# EEF1B – Elongation factor 1-beta, Bos taurus

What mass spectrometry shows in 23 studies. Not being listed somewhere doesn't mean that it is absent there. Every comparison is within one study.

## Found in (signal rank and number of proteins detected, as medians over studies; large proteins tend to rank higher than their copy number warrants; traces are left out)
- testis; no. 180 of 4400 (1 study)
- soft palate epithelial cells (Bos taurus with Foot-and-mouth disease virus); no. 140 of 2400 (1 study)
- submandibular gland; no. 180 of 3100 (1 study)
- myoblasts; no. 230 of 4800 (1 study)
- corpus luteum; no. 150 of 1700 (1 study)
- sperm; no. 210 of 1400 (1 study)
- 8-12 cell embryo; no. 250 of 1600 (1 study)
- anterior pituitary; no. 400 of 3800 (1 study)
- 4-6 cell embryo; no. 300 of 1600 (1 study)
- granulosa cells; no. 490 of 4100 (1 study)
- oocytes; no. 180 of 560 (1 study)
- endometrial epithelial cells; no. 320 of 1700 (1 study)
- cumulus cells; no. 380 of 2100 (1 study)
- embryo; no. 380 of 1700 (1 study)
- blastocyst; no. 430 of 2000 (1 study)
- liver; no. 350 of 720 (1 study)
- skeletal muscle; no. 430 of 940 (1 study)
- vitreous humor; no. 590 of 1200 (1 study)
- MDBK cells (Bos taurus with Caprine alphaherpesvirus 1); no. 990 of 3100 (1 study)
- peripheral blood lymphocytes; no. 790 of 1900 (1 study)
- arcuate nucleus; no. 1200 of 4300 (1 study)
- milk somatic cells; no. 740 of 1500 (1 study)
- MDBK cells; no. 1100 of 3100 (1 study)
- rumen epithelium; no. 1100 of 3000 (1 study)
- kidney; no. 1700 of 5200 (1 study)

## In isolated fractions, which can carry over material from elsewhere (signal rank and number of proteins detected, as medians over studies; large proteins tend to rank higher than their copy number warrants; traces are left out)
- endometrium, decellularized extracellular matrix; no. 160 of 1900 (1 study)
- ovarian medulla, decellularized extracellular matrix; no. 180 of 2200 (1 study)
- oviduct, decellularized extracellular matrix; no. 240 of 2500 (1 study)
- ovarian cortex, decellularized extracellular matrix; no. 220 of 1900 (1 study)

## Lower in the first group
- pregnancy month >7 vs month 1-2, in corpus luteum of German Fleckvieh dairy cows: 1.5x (n=8)
- conventional differentiation medium vs undifferentiated myoblasts in myoblast medium, in primary bovine myoblast lines derived from skeletal muscle and expanded in culture: 1.5x (n=2)